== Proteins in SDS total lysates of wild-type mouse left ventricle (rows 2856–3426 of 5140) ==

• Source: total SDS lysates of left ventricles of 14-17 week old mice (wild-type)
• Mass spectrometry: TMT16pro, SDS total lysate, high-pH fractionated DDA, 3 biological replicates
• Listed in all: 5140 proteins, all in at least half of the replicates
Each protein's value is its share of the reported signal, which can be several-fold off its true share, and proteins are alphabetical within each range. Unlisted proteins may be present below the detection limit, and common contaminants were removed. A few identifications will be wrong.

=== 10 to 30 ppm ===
• 2310061I04Rik, RIKEN cDNA 2310061I04 gene
• Abcc8, ATP-binding cassette, sub-family C (CFTR/MRP), member 8
• Abhd11, sn-1-specific diacylglycerol lipase ABHD11
• Abraxas2, BRISC complex subunit Abraxas 2
• Acap2, Arf-GAP with coiled-coil, ANK repeat and PH domain-containing protein 2
• Acot1, Acyl-coenzyme A thioesterase 1
• Acp1, Low molecular weight phosphotyrosine protein phosphatase
• Actr1b, Beta-centractin
• Adam10, Disintegrin and metalloproteinase domain-containing protein 10
• Adcy9, Adenylate cyclase type 9
• Adgrf5, Adhesion G protein-coupled receptor F5
• Adprh, ADP-ribosylhydrolase ARH1
• Aebp1, Adipocyte enhancer-binding protein 1
• Agt, Angiotensinogen
• Ahctf1, Protein ELYS
• Ahsa2, Activator of 90 kDa heat shock protein ATPase homolog 2
• Akr1b8, Aldose reductase-related protein 2
• Aktip, AKT-interacting protein
• Aldh16a1, Aldehyde dehydrogenase family 16 member A1
• Aldh1l1, Cytosolic 10-formyltetrahydrofolate dehydrogenase
• Aldoart2, Fructose-bisphosphate aldolase
• Anapc1, Anaphase-promoting complex subunit 1
• Anapc7, Anaphase-promoting complex subunit 7
• Ankmy2, Ankyrin repeat and MYND domain-containing protein 2
• Ankrd13a, Ankyrin repeat domain-containing protein 13A
• Ankrd28, Serine/threonine-protein phosphatase 6 regulatory ankyrin repeat subunit A
• Ano10, Anoctamin-10
• Anp32b, Acidic leucine-rich nuclear phosphoprotein 32 family member B
• Apom, Apolipoprotein M
• Araf, Serine/threonine-protein kinase A-Raf
• Arap3, Arf-GAP with Rho-GAP domain, ANK repeat and PH domain-containing protein 3
• Arf4, ADP-ribosylation factor 4
• Arfip1, Arfaptin-1
• Arhgap18, Rho GTPase-activating protein 18
• Arhgap44, Rho GTPase-activating protein 44
• Arhgef11, Rho guanine nucleotide exchange factor (GEF) 11
• Arhgef17, Rho guanine nucleotide exchange factor 17
• Arhgef6, Rho guanine nucleotide exchange factor 6
• Arl8a, ADP-ribosylation factor-like protein 8A
• Armc10, Armadillo repeat-containing protein 10
• Armh3, Armadillo-like helical domain-containing protein 3
• Arpc3, Actin-related protein 2/3 complex subunit 3
• Arpc5l, Actin-related protein 2/3 complex subunit 5-like protein
• Atp11a, Phospholipid-transporting ATPase IH
• Atp13a1, Endoplasmic reticulum transmembrane helix translocase
• Atp5mj, ATP synthase F(0) complex subunit j, mitochondrial
• Atp6v0d1, V-type proton ATPase subunit d 1
• Atp6v1e1, V-type proton ATPase subunit E 1
• Atpaf2, ATP synthase mitochondrial F1 complex assembly factor 2
• Azgp1, Zinc-alpha-2-glycoprotein
• Bag1, BAG family molecular chaperone regulator 1
• Baz1b, Tyrosine-protein kinase BAZ1B
• Bcas3, BCAS3 microtubule associated cell migration factor
• Bclaf1, Bcl-2-associated transcription factor 1
• Bin1, Myc box-dependent-interacting protein 1
• Bin2, Bridging integrator 2
• Bltp2, Bridge-like lipid transfer protein family member 2
• Bmp10, Bone morphogenetic protein 10
• Bola3, BolA-like protein 3
• Brd3, Bromodomain-containing protein 3
• Brox, BRO1 domain-containing protein BROX
• Btnl9, Butyrophilin-like protein 9
• C1qb, Complement C1q subcomponent subunit B
• C1qtnf9, Complement C1q and tumor necrosis factor-related protein 9
• C1ra, Complement C1r-A subcomponent
• C1s1, Complement C1s-1 subcomponent
• C8g, Complement component C8 gamma chain
• Ca14, Carbonic anhydrase 14
• Camk1, Calcium/calmodulin-dependent protein kinase type 1
• Capg, Macrophage-capping protein
• Cav2, Caveolin-2
• Ccdc127, Coiled-coil domain-containing protein 127
• Ccdc9, Coiled-coil domain-containing protein 9
• Ccn2, CCN family member 2
• Ccny, Cyclin-Y
• Cd47, Leukocyte surface antigen CD47
• Cd82, CD82 antigen
• Cdc16, Cell division cycle protein 16 homolog
• Cdc73, Parafibromin
• Cdk5, Cyclin-dependent kinase 5
• Cfd, Complement factor D
• Cherp, Calcium homeostasis endoplasmic reticulum protein
• Chid1, Chitinase domain-containing protein 1
• Chmp7, Charged multivesicular body protein 7
• Chpt1, Cholinephosphotransferase 1
• Ciapin1, Anamorsin
• Clptm1, Putative lipid scramblase CLPTM1
• Cmpk2, UMP-CMP kinase 2, mitochondrial
• Cmss1, Protein CMSS1
• Cnn2, Calponin-2
• Cnn3, Calponin-3
• Cnpy3, Protein canopy homolog 3
• Cog2, Conserved oligomeric Golgi complex subunit 2
• Cog3, Conserved oligomeric Golgi complex subunit 3
• Cog6, Conserved oligomeric Golgi complex subunit 6
• Col5a3, Collagen type V alpha 3 chain
• Comp, Cartilage oligomeric matrix protein
• Cops7b, COP9 signalosome complex subunit 7b
• Coq10b, Coenzyme Q-binding protein COQ10 homolog B, mitochondrial
• Coq4, Ubiquinone biosynthesis protein COQ4 homolog, mitochondrial
• Coq7, NADPH-dependent 3-demethoxyubiquinone 3-hydroxylase, mitochondrial
• Corin, Atrial natriuretic peptide-converting enzyme
• Cox6a2, Cytochrome c oxidase subunit 6A2, mitochondrial
• Cox7a2, Cytochrome c oxidase subunit 7A2, mitochondrial
• Cpb2, Carboxypeptidase B2
• Cpm, Carboxypeptidase M
• Cpne2, Copine-2
• Cpsf2, Cleavage and polyadenylation specificity factor subunit 2
• Cpsf3, Cleavage and polyadenylation specificity factor subunit 3
• Cpsf7, Cleavage and polyadenylation specificity factor subunit 7
• Crip1, Cysteine-rich protein 1
• Crnkl1, Crooked neck-like protein 1
• Csnk1e, Casein kinase I isoform epsilon
• Csrp2, Cysteine and glycine-rich protein 2
• Cstf1, Cleavage stimulation factor subunit 1
• Cul4b, Cullin-4B
• Cul7, Cullin-7
• Cux1, Homeobox protein cut-like 1
• Cxadr, Coxsackievirus and adenovirus receptor homolog
• Cygb, Cytoglobin
• Dab2ip, Disabled homolog 2-interacting protein
• Dbn1, Drebrin
• Dcaf7, DDB1- and CUL4-associated factor 7
• Dctn5, Dynactin subunit 5
• Dcun1d2, DCN1-like protein 2
• Ddhd2, Triacylglycerol hydrolase DDHD2
• Derl1, Derlin-1
• Dguok, Deoxyguanosine kinase, mitochondrial
• Diablo, Diablo IAP-binding mitochondrial protein
• Dis3, Exosome complex exonuclease RRP44
• Dmxl1, DmX-like protein 1
• Dnajc1, DnaJ homolog subfamily C member 1
• Dnajc21, DnaJ homolog subfamily C member 21
• Dnajc9, DnaJ homolog subfamily C member 9
• Dock9, Dedicator of cytokinesis protein 9
• Dpp8, Dipeptidyl peptidase 8
• Dtx3l, E3 ubiquitin-protein ligase DTX3L
• Dus3l, tRNA-dihydrouridine(47) synthase [NAD(P)(+)]-like
• Dvl3, Segment polarity protein dishevelled homolog DVL-3
• Dym, Dymeclin
• Ecsit, Evolutionarily conserved signaling intermediate in Toll pathway, mitochondrial
• Eef1b, Elongation factor 1-beta
• Ei24, Etoposide-induced protein 2.4
• Eif2b1, Translation initiation factor eIF2B subunit alpha
• Eif3m, Eukaryotic translation initiation factor 3 subunit M
• Elp3, Elongator complex protein 3
• Emp2, Epithelial membrane protein 2
• Endod1, Endonuclease domain-containing 1 protein
• Eno2, Gamma-enolase
• Enpp4, Bis(5'-adenosyl)-triphosphatase enpp4
• Epn3, Epsin-3
• Eps8, Epidermal growth factor receptor kinase substrate 8
• Eral1, GTPase Era, mitochondrial
• Erlec1, Endoplasmic reticulum lectin 1
• Erlin1, Erlin-1
• Etfrf1, Electron transfer flavoprotein regulatory factor 1
• Evi5l, Ecotropic viral integration site 5-like
• Exoc3, Exocyst complex component 3
• Exoc6, Exocyst complex component 6
• Exoc6b, Exocyst complex component 6B
• Fadd, FAS-associated death domain protein
• Fah, Fumarylacetoacetase
• Fam120b, Constitutive coactivator of peroxisome proliferator-activated receptor gamma
• Fam234a, Protein FAM234A
• Farp1, FERM, ARHGEF and pleckstrin domain-containing protein 1
• Fbxo22, F-box only protein 22
• Fbxo7, F-box only protein 7
• Fdps, Farnesyl pyrophosphate synthase
• Fgd4, FYVE, RhoGEF and PH domain-containing protein 4
• Fgf2, Fibroblast growth factor 2
• Fhip1a, FHF complex subunit HOOK-interacting protein 1A
• Fitm2, Acyl-coenzyme A diphosphatase FITM2
• Fmr1, Fragile X messenger ribonucleoprotein 1
• Fnbp1l, Formin-binding protein 1-like
• Fnta, Protein farnesyltransferase/geranylgeranyltransferase type-1 subunit alpha
• Focad, Focadhesin
• Frg1, Protein FRG1
• Frmd8, FERM domain-containing protein 8
• Ftl1, Ferritin light chain 1
• Fxyd1, Phospholemman
• Fyn, Tyrosine-protein kinase Fyn
• Fyttd1, UAP56-interacting factor
• Gabpa, GA-binding protein alpha chain
• Gadd45gip1, Large ribosomal subunit protein mL64
• Gak, Cyclin-G-associated kinase
• Galm, Galactose mutarotase
• Gba1, Lysosomal acid glucosylceramidase
• Gfpt1, Glutamine--fructose-6-phosphate aminotransferase [isomerizing] 1
• Gga1, ADP-ribosylation factor-binding protein GGA1
• Ggt5, Glutathione hydrolase 5 proenzyme
• Gigyf2, GRB10-interacting GYF protein 2
• Glo1, Lactoylglutathione lyase
• Gnb3, Guanine nucleotide-binding protein G(I)/G(S)/G(T) subunit beta-3
• Gnl3, Guanine nucleotide-binding protein-like 3
• Gns, N-acetylglucosamine-6-sulfatase
• Golim4, Golgi integral membrane protein 4
• Gopc, Golgi-associated PDZ and coiled-coil motif-containing protein
• Gp1ba, Platelet glycoprotein Ib alpha chain
• Gpkow, G-patch domain and KOW motifs-containing protein
• Gpx1, Glutathione peroxidase 1
• Gsk3a, Glycogen synthase kinase-3 alpha
• Gstm7, Glutathione S-transferase Mu 7
• Gstt1, Glutathione S-transferase theta-1
• Gtpbp4, GTP-binding protein 4
• H2-L, H-2 class I histocompatibility antigen, L-D alpha chain
• Hacd1, Very-long-chain (3R)-3-hydroxyacyl-CoA dehydratase 1
• Hapln1, Hyaluronan and proteoglycan link protein 1
• Hax1, HCLS1-associated protein X-1
• Hbb-b2, Hemoglobin subunit beta-2
• Hdac10, Polyamine deacetylase HDAC10
• Herc1, HECT and RLD domain-containing E3 ubiquitin protein ligase family member 1
• Hexa, Beta-hexosaminidase subunit alpha
• Hexb, Beta-hexosaminidase subunit beta
• Hgfac, Hepatocyte growth factor activator serine protease
• Hibadh, 3-hydroxyisobutyrate dehydrogenase, mitochondrial
• Hint3, Adenosine 5'-monophosphoramidase HINT3
• Hmgcs2, Hydroxymethylglutaryl-CoA synthase, mitochondrial
• Hmgn5, High mobility group nucleosome-binding domain-containing protein 5
• Hnrnph1, Heterogeneous nuclear ribonucleoprotein H
• Hsd17b12, Very-long-chain 3-oxoacyl-CoA reductase
• Hsdl1, Inactive hydroxysteroid dehydrogenase-like protein 1
• Hspa13, Heat shock 70 kDa protein 13
• Htra1, Serine protease HTRA1
• Icam2, Intercellular adhesion molecule 2
• Ifi211, Interferon-activable protein 211
• Igfals, Insulin-like growth factor-binding protein complex acid labile subunit
• Ighv1-15, Immunoglobulin heavy variable 1-15
• Igkv1-135, Immunoglobulin kappa variable 1-135
• Ikbkb, Inhibitor of nuclear factor kappa-B kinase subunit beta
• Il16, Pro-interleukin-16
• Inmt, Indolethylamine N-methyltransferase
• Inpp4a, Inositol polyphosphate-4-phosphatase type I A
• Iqgap2, Ras GTPase-activating-like protein IQGAP2
• Ist1, IST1 homolog
• Itm2b, Integral membrane protein 2B
• Kcmf1, E3 ubiquitin-protein ligase KCMF1
• Kctd12b, Potassium channel tetramerisation domain-containing 12b
• Kdm1a, Lysine-specific histone demethylase 1A
• Kdm3b, Lysine-specific demethylase 3B
• Kif21a, Kinesin-like protein KIF21A
• L3hypdh, Trans-L-3-hydroxyproline dehydratase
• Lancl2, LanC-like protein 2
• Larp4b, La-related protein 4B
• Lasp1, LIM and SH3 domain protein 1
• Lcmt1, Leucine carboxyl methyltransferase 1
• Ldah, Lipid droplet-associated hydrolase
• Limd1, LIM domain-containing protein 1
• Lmf2, Lipase maturation factor 2
• Lpgat1, Acyl-CoA:lysophosphatidylglycerol acyltransferase 1
• Lrrc2, Leucine-rich repeat-containing protein 2
• Lrrc8c, Volume-regulated anion channel subunit LRRC8C
• Lsm12, Protein LSM12
• Lsm14a, Protein LSM14 homolog A
• Ltf, Lactotransferrin
• Lypla1, Acyl-protein thioesterase 1
• Lyrm1, LYR motif-containing protein 1
• Maged1, Melanoma-associated antigen D1
• Maged2, MAGE family member D2
• Man2c1, Alpha-mannosidase 2C1
• Map2k6, Dual specificity mitogen-activated protein kinase kinase 6
• Map7, Ensconsin
• Marcks, Myristoylated alanine-rich C-kinase substrate
• Mark3, MAP/microtubule affinity-regulating kinase 3
• Matn2, Matrilin-2
• Mbl2, Mannose-binding protein C
• Mblac2, Acyl-coenzyme A thioesterase MBLAC2
• Mboat7, Membrane-bound acylglycerophosphatidylinositol O-acyltransferase MBOAT7
• Mcf2l, Guanine nucleotide exchange factor DBS
• Med17, Mediator of RNA polymerase II transcription subunit 17
• Micall1, MICAL-like protein 1
• Miga2, Mitoguardin 2
• Mms19, MMS19 nucleotide excision repair protein homolog
• Mogs, Mannosyl-oligosaccharide glucosidase
• Mpdz, Multiple PDZ domain protein
• Mrpl18, Large ribosomal subunit protein uL18m
• Mrpl20, Large ribosomal subunit protein bL20m
• Mrpl41, Large ribosomal subunit protein mL41
• Mrpl55, Large ribosomal subunit protein mL55
• Mrpl58, Large ribosomal subunit protein mL62
• Mrps11, Small ribosomal subunit protein uS11m
• Mrps2, Small ribosomal subunit protein uS2m
• Mrps28, Small ribosomal subunit protein bS1m
• Mrps6, Small ribosomal subunit protein bS6m
• Mthfd1l, Monofunctional C1-tetrahydrofolate synthase, mitochondrial
• Mtif3, Translation initiation factor IF-3, mitochondrial
• Mtmr1, Phosphatidylinositol-3-phosphate phosphatase MTMR1
• Mtpap, Poly(A) RNA polymerase, mitochondrial
• Mtrf1l, Peptide chain release factor 1-like, mitochondrial
• Myadm, Myeloid-associated differentiation marker
• Myl9, Myosin regulatory light polypeptide 9
• Naa50, N-alpha-acetyltransferase 50
• Naga, Alpha-N-acetylgalactosaminidase
• Nasp, Nuclear autoantigenic sperm protein
• Ncbp2, Nuclear cap-binding protein subunit 2
• Nck1, SH2/SH3 adapter protein Nck1
• Ncoa5, Nuclear receptor coactivator 5
• Ndufa3, NADH dehydrogenase [ubiquinone] 1 alpha subcomplex subunit 3
• Ndufb8, NADH dehydrogenase [ubiquinone] 1 beta subcomplex subunit 8, mitochondrial
• Nectin2, Nectin-2
• Nefl, Neurofilament light polypeptide
• Nefm, Neurofilament medium polypeptide
• Nemp1, Nuclear envelope integral membrane protein 1
• Nf2, Merlin
• Nfia, Nuclear factor 1 A-type
• Nif3l1, NIF3-like protein 1
• Nisch, Nischarin
• Nit2, Omega-amidase NIT2
• Nkiras2, NF-kappa-B inhibitor-interacting Ras-like protein 2
• Nme1, Nucleoside diphosphate kinase A
• Nmi, N-myc-interactor
• Nr3c1, Glucocorticoid receptor
• Nrbp2, Nuclear receptor-binding protein 2
• Nt5c3b, 7-methylguanosine phosphate-specific 5'-nucleotidase
• Nt5dc2, 5'-nucleotidase domain-containing 2
• Nudt18, 8-oxo-dGDP phosphatase NUDT18
• Nudt19, Acyl-coenzyme A diphosphatase NUDT19
• Nudt3, Diphosphoinositol polyphosphate phosphohydrolase 1
• Nudt5, ADP-sugar pyrophosphatase
• Nudt6, Nucleoside diphosphate-linked moiety X motif 6
• Numb, Protein numb homolog
• Nup160, Nuclear pore complex protein Nup160
• Nup37, Nucleoporin Nup37
• Nup88, Nuclear pore complex protein Nup88
• Osbpl3, Oxysterol-binding protein-related protein 3
• Oxr1, Oxidation resistance protein 1
• P3h1, Prolyl 3-hydroxylase 1
• Paf1, RNA polymerase II-associated factor 1 homolog
• Pald1, Paladin
• Pals1, Protein PALS1
• Pam16, Mitochondrial import inner membrane translocase subunit TIM16
• Papss2, Bifunctional 3'-phosphoadenosine 5'-phosphosulfate synthase 2
• Parm1, Prostate androgen-regulated mucin-like protein 1 homolog
• Parp4, Protein mono-ADP-ribosyltransferase PARP4
• Pars2, Probable proline--tRNA ligase, mitochondrial
• Pcdh7, Protocadherin 7
• Pcmtd1, Protein-L-isoaspartate O-methyltransferase domain-containing protein 1
• Pcna, Proliferating cell nuclear antigen
• Pcolce, Procollagen C-endopeptidase enhancer 1
• Pcyox1l, Prenylcysteine oxidase 1-like
• Pdcd6, Programmed cell death protein 6
• Pde12, 2',5'-phosphodiesterase 12
• Pde4dip, Myomegalin
• Pdgfrb, Platelet-derived growth factor receptor beta
• Pdha2, Pyruvate dehydrogenase E1 component subunit alpha, testis-specific form, mitochondrial
• Pdk3, [Pyruvate dehydrogenase (acetyl-transferring)] kinase isozyme 3, mitochondrial
• Pdpk1, 3-phosphoinositide-dependent protein kinase 1
• Pex11b, Peroxisomal membrane protein 11B
• Pex14, Peroxisomal membrane protein PEX14
• Pgghg, Protein-glucosylgalactosylhydroxylysine glucosidase
• Pgm2l1, Glucose 1,6-bisphosphate synthase
• Phkg2, Phosphorylase b kinase gamma catalytic chain, liver/testis isoform
• Pigs, GPI-anchor transamidase component PIGS
• Pik3c3, Phosphatidylinositol 3-kinase catalytic subunit type 3
• Pik3r4, Phosphoinositide 3-kinase regulatory subunit 4
• Pip4k2a, Phosphatidylinositol 5-phosphate 4-kinase type-2 alpha
• Pip5k1c, Phosphatidylinositol 4-phosphate 5-kinase type-1 gamma
• Pir, Pirin
• Pitpnc1, Cytoplasmic phosphatidylinositol transfer protein 1
• Pla2g7, Platelet-activating factor acetylhydrolase
• Plekha7, Pleckstrin homology domain-containing family A member 7
• Plekhf2, Pleckstrin homology domain-containing family F member 2
• Plod3, Multifunctional procollagen lysine hydroxylase and glycosyltransferase LH3
• Plpp7, Inactive phospholipid phosphatase 7
• Plrg1, Pleiotropic regulator 1
• Pnpla2, Patatin-like phospholipase domain-containing protein 2
• Poglut1, Protein O-glucosyltransferase 1
• Poglut2, Protein O-glucosyltransferase 2
• Polr2h, DNA-directed RNA polymerases I, II, and III subunit RPABC3
• Ppp1r37, Protein phosphatase 1 regulatory subunit 37
• Ppp2r3d, Serine/threonine-protein phosphatase 2A regulatory subunit B'' subunit delta
• Pptc7, Protein phosphatase PTC7 homolog
• Pqbp1, Polyglutamine-binding protein 1
• Prdx4, Peroxiredoxin-4
• Prkd2, Serine/threonine-protein kinase D2
• Prmt3, Protein arginine N-methyltransferase 3
• Psmb2, Proteasome subunit beta type-2
• Psmd9, 26S proteasome non-ATPase regulatory subunit 9
• Psme3, Proteasome activator complex subunit 3
• Psmg1, Proteasome assembly chaperone 1
• Psmg2, Proteasome assembly chaperone 2
• Ptcd1, Pentatricopeptide repeat-containing protein 1, mitochondrial
• Ptges3, Prostaglandin E synthase 3
• Ptpn2, Tyrosine-protein phosphatase non-receptor type 2
• Ptpn6, Tyrosine-protein phosphatase non-receptor type 6
• Pus1, Pseudouridylate synthase 1 homolog
• Pvr, Poliovirus receptor
• Pym1, Partner of Y14 and mago
• Qki, KH domain-containing RNA-binding protein QKI
• Qrsl1, Glutamyl-tRNA(Gln) amidotransferase subunit A, mitochondrial
• Rab22a, Ras-related protein Rab-22A
• Rab24, Ras-related protein Rab-24
• Rab5b, Ras-related protein Rab-5B
• Rabgef1, Rab5 GDP/GTP exchange factor
• Rabl6, Rab-like protein 6
• Rad21, Double-strand-break repair protein rad21 homolog
• Rad23a, UV excision repair protein RAD23 homolog A
• Rad50, DNA repair protein RAD50
• Ralb, Ras-related protein Ral-B
• Rap2c, Ras-related protein Rap-2c
• Rasa3, Ras GTPase-activating protein 3
• Rasgrp2, RAS guanyl-releasing protein 2
• Rbbp4, Histone-binding protein RBBP4
• Rbck1, RanBP-type and C3HC4-type zinc finger-containing protein 1
• Rbm10, RNA-binding protein 10
• Rbm17, Splicing factor 45
• Rbm22, Pre-mRNA-splicing factor RBM22
• Rbm39, RNA-binding protein 39
• Rbpms, RNA-binding protein with multiple splicing
• Rbx1, E3 ubiquitin-protein ligase RBX1
• Rcn1, Reticulocalbin-1
• Rel, Proto-oncogene c-Rel
• Rela, Transcription factor p65
• Rexo2, Oligoribonuclease, mitochondrial
• Rint1, RAD50-interacting protein 1
• Riok3, Serine/threonine-protein kinase RIO3
• Rmc1, Regulator of MON1-CCZ1 complex
• Rnf213, E3 ubiquitin-protein ligase RNF213
• Rnmt, mRNA cap guanine-N(7) methyltransferase
• Rpap3, RNA polymerase II-associated protein 3
• Rpia, Ribose-5-phosphate isomerase
• Rpl32, Large ribosomal subunit protein eL32
• Rps28, Small ribosomal subunit protein eS28
• Rraga, Ras-related GTP-binding protein A
• Rrm1, Ribonucleoside-diphosphate reductase large subunit
• Rtf1, RNA polymerase-associated protein RTF1 homolog
• S100a1, Protein S100-A1
• Sap18, Histone deacetylase complex subunit SAP18
• Sardh, Sarcosine dehydrogenase, mitochondrial
• Sbf1, Myotubularin-related protein 5
• Scn7a, Sodium channel protein type 7 subunit alpha
• Scrn2, Secernin-2
• Scyl2, SCY1-like protein 2
• Sec14l3, SEC14-like 3 (S. cerevisiae)
• Sec23b, Protein transport protein Sec23B
• Sec24a, Protein transport protein Sec24A
• Sec24d, Sec24-related gene family, member D (S. cerevisiae)
• Sec61b, Protein transport protein Sec61 subunit beta
• Seh1l, Nucleoporin SEH1
• Sel1l, Protein sel-1 homolog 1
• Selenop, Selenoprotein P
• Septin10, Septin-10
• Serpina7, Thyroxine-binding globulin
• Serpine2, Glia-derived nexin
• Sestd1, SEC14 domain and spectrin repeat-containing protein 1
• Sf3a2, Splicing factor 3A subunit 2
• Sfrp1, Secreted frizzled-related protein 1
• Sgce, Epsilon-sarcoglycan
• Sh3bgrl3, SH3 domain-binding glutamic acid-rich-like protein 3
• Sil1, Nucleotide exchange factor SIL1
• Slc25a34, Solute carrier family 25 member 34
• Slc25a51, Mitochondrial nicotinamide adenine dinucleotide transporter SLC25A51
• Slc2a1, Solute carrier family 2, facilitated glucose transporter member 1
• Slc38a2, Sodium-coupled neutral amino acid symporter 2
• Slc4a3, Anion exchange protein 3
• Slirp, SRA stem-loop-interacting RNA-binding protein, mitochondrial
• Smap2, Stromal membrane-associated protein 2
• Smarcb1, SWI/SNF-related matrix-associated actin-dependent regulator of chromatin subfamily B member 1
• Smarcd1, SWI/SNF-related matrix-associated actin-dependent regulator of chromatin subfamily D member 1
• Smpd1, Sphingomyelin phosphodiesterase
• Smpdl3a, Cyclic GMP-AMP phosphodiesterase SMPDL3A
• Smu1, WD40 repeat-containing protein SMU1
• Sncg, Gamma-synuclein
• Snupn, Snurportin-1
• Snx12, Sorting nexin-12
• Snx17, Sorting nexin-17
• Snx4, Sorting nexin-4
• Snx7, Sorting nexin-7
• Son, Protein SON
• Specc1l, Cytospin-A
• Spon1, Spondin-1
• Sqstm1, Sequestosome-1
• Stam2, Signal transducing adapter molecule 2
• Stard10, START domain-containing protein 10
• Stk10, Serine/threonine-protein kinase 10
• Stk3, Serine/threonine-protein kinase 3
• Stn1, CST complex subunit STN1
• Strip2, Striatin-interacting proteins 2
• Sts, Steryl-sulfatase
• Stx8, Syntaxin-8
• Sumo2, Small ubiquitin-related modifier 2
• Supt6h, Transcription elongation factor SPT6
• Surf1, Surfeit locus protein 1
• Surf6, Surfeit locus protein 6
• Syn2, Synapsin-2
• Tacc1, Transforming acidic coiled-coil-containing protein 1
• Taf15, TAF15 RNA polymerase II, TATA box binding protein (TBP)-associated factor
• Tagln2, Transgelin-2
• Tanc1, Protein TANC1
• Taok3, Serine/threonine-protein kinase TAO3
• Tap2, Antigen peptide transporter 2
• Tarbp2, RISC-loading complex subunit TARBP2
• Tbcc, Tubulin-specific chaperone C
• TCAIM, T-cell activation inhibitor, mitochondrial
• Tcea3, Transcription elongation factor A protein 3
• Tdrkh, Tudor and KH domain-containing protein
• Tgoln1, Trans-Golgi network integral membrane protein 1
• Them4, Acyl-coenzyme A thioesterase THEM4
• Them6, Protein THEM6
• Thoc2, THO complex subunit 2
• Thy1, Thy-1 membrane glycoprotein
• Thyn1, Thymocyte nuclear protein 1
• Timm17b, Mitochondrial import inner membrane translocase subunit Tim17-B
• Timm23, Mitochondrial import inner membrane translocase subunit Tim23
• Tm9sf3, Transmembrane 9 superfamily member 3
• Tmcc3, Transmembrane and coiled-coil domain protein 3
• Tmco1, Calcium load-activated calcium channel
• Tmed3, Transmembrane emp24 domain-containing protein 3
• Tmem186, Transmembrane protein 186
• Tmem205, Transmembrane protein 205
• Tmem35a, Novel acetylcholine receptor chaperone
• Tmem87a, Transmembrane protein 87A
• Tmf1, TATA element modulatory factor
• Tnip1, TNFAIP3-interacting protein 1
• Tollip, Toll-interacting protein
• Tom1, Target of Myb1 membrane trafficking protein
• Tom1l2, TOM1-like protein 2
• Tppp, Tubulin polymerization-promoting protein
• Trabd, TraB domain-containing protein
• Trappc2l, Trafficking protein particle complex subunit 2-like protein
• Trappc4, Trafficking protein particle complex subunit 4
• Trim32, E3 ubiquitin-protein ligase TRIM32
• Triobp, TRIO and F-actin-binding protein
• Trip6, Thyroid receptor-interacting protein 6
• Trmu, Mitochondrial tRNA-specific 2-thiouridylase 1
• Tsc2, Tuberin
• Ttc38, Tetratricopeptide repeat protein 38
• Ttll12, Tubulin--tyrosine ligase-like protein 12
• Tubb6, Tubulin beta-6 chain
• Tubg1, Tubulin gamma-1 chain
• Tubgcp2, Gamma-tubulin complex component 2
• Txlna, Alpha-taxilin
• Uap1, UDP-N-acetylhexosamine pyrophosphorylase
• Uba6, Ubiquitin-like modifier-activating enzyme 6
• Ube2d2, Ubiquitin-conjugating enzyme E2 D2
• Ube2k, Ubiquitin-conjugating enzyme E2 K
• Ube2r2, Ubiquitin-conjugating enzyme E2 R2
• Ube3c, Ubiquitin-protein ligase E3C
• Ube4b, Ubiquitin conjugation factor E4 B
• Ubfd1, Ubiquitin domain-containing protein UBFD1
• Ubr1, E3 ubiquitin-protein ligase UBR1
• Ubr2, E3 ubiquitin-protein ligase UBR2
• Uchl5, Ubiquitin carboxyl-terminal hydrolase isozyme L5
• Uckl1, Uridine-cytidine kinase-like 1
• Ucp3, Putative mitochondrial transporter UCP3
• Ufc1, Ubiquitin-fold modifier-conjugating enzyme 1
• Uqcc2, Ubiquinol-cytochrome c reductase complex assembly factor 2
• Usp16, Ubiquitin carboxyl-terminal hydrolase 16
• Usp8, Ubiquitin carboxyl-terminal hydrolase 8
• Vamp5, Vesicle-associated membrane protein 5
• Vcam1, Vascular cell adhesion protein 1
• Vcpip1, Deubiquitinating protein VCPIP1
• Vps39, Vam6/Vps39-like protein
• Vps41, Vacuolar protein sorting-associated protein 41 homolog
• Vps4b, Vacuolar protein sorting-associated protein 4B
• Vrk1, Serine/threonine-protein kinase VRK1
• Washc1, WASH complex subunit 1
• Wasl, Actin nucleation-promoting factor WASL
• Wbp2, WW domain-binding protein 2
• Wdr41, WD repeat-containing protein 41
• Wdr45b, WD repeat domain phosphoinositide-interacting protein 3
• Wdsub1, WD repeat, SAM and U-box domain-containing protein 1
• Wipi1, WD repeat domain phosphoinositide-interacting protein 1
• Xpo5, Exportin-5
• Xrn1, 5'-3' exoribonuclease 1
• Ybx3, Y-box-binding protein 3
• Yif1b, Protein YIF1B
• Ylpm1, YLP motif-containing protein 1
• Yod1, Ubiquitin thioesterase OTU1
• Ythdf2, YTH domain-containing family protein 2
• Zc3h18, Zinc finger CCCH domain-containing protein 18
• Zzef1, Zinc finger ZZ-type and EF-hand domain-containing protein 1